# At4g33480 – At4g33480 in Arabidopsis thaliana

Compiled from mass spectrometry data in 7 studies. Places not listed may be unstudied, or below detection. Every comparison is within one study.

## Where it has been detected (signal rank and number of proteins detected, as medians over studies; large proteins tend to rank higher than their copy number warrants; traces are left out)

seedling | #2800 of 6100 (4 studies, 1300 to 4200)
whole plant | #3700 of 7100 (2 studies, 2400 to 5100)

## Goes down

nitrogen starvation vs control with nitrogen, in Arabidopsis thaliana Col-0 plants: 4.4× (n=4)